== Streptomyces coelicolor hpd (4-hydroxyphenylpyruvate dioxygenase) ==

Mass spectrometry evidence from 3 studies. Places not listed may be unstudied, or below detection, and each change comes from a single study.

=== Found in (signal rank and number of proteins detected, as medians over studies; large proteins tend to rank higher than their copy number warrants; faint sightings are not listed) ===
- cultured cells [no. 120 of 2000 (3 studies, 57 to 1100)]

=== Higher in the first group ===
- atrA overexpression vs empty vector, both in scbA deletion strain, 27 h, in Streptomyces coelicolor A3(2) scbA deletion strains grown on solid 79NG medium: 5.1x (n=3)

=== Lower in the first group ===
- strain 2H1A vs wild type, in Streptomyces coelicolor colonies grown on SFM agar: 3.4x (n=3)
- strain 2H1I vs wild type, in Streptomyces coelicolor colonies grown on SFM agar: 5.6x (n=3)
- strain 8H1B vs wild type, in Streptomyces coelicolor colonies grown on SFM agar: 4.5x (n=3)
- strain 9H1A vs wild type, in Streptomyces coelicolor colonies grown on SFM agar: 7.4x (n=3)
- strain 9H1B vs wild type, in Streptomyces coelicolor colonies grown on SFM agar: 4.1x (n=3)